## crygs4, Crystallin, gamma S4 in Danio rerio

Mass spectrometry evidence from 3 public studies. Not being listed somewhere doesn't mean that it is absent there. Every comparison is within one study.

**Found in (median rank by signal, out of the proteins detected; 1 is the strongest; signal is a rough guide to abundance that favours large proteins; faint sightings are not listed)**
eye [no. 14 of 1700 (2 studies)]

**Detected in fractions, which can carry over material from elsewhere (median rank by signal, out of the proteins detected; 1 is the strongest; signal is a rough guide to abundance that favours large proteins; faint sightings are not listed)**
lens, cortex [no. 13 of 1600 (1 study)]
lens, nucleus [no. 23 of 1500 (1 study)]